# TSG101 – Tumor suppressor protein 101, Drosophila melanogaster [Q9VVA7]

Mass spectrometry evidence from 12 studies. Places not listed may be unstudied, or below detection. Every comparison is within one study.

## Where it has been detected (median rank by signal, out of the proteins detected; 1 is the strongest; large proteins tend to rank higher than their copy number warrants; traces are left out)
  S2R+ cells — no. 720 of 4200 (1 study)
  prepupa — no. 1300 of 6900 (1 study)
  S2 cells — no. 770 of 1400 (1 study)
  S2 cells (Drosophila melanogaster with Cricket paralysis virus) — no. 810 of 1400 (1 study)
  testis — no. 1800 of 5700 (1 study)
  midgut — no. 1300 of 2400 (1 study)
  larva — no. 2000 of 5100 (2 studies, 1700 to 2400)
  head — no. 2100 of 5300 (3 studies, 2000 to 2900)

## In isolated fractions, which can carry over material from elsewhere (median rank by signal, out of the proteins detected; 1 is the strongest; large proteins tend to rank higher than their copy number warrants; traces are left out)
  S2 cells, lipid droplets — no. 280 of 4100 (1 study)
  L2-4 cells, cytoplasm — no. 400 of 3300 (1 study)
  L2-4 cells, membranes — no. 530 of 3900 (1 study)
  L2-4 cells, soluble nuclear extract — no. 670 of 3800 (1 study)
  L2-4 cells, final pellet — no. 640 of 3300 (1 study)
  L2-4 cells, chromatin — no. 860 of 3400 (1 study)

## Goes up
  salm knockdown vs wild type, in indirect flight muscles of adult Drosophila melanogaster: 1.7x (n=2)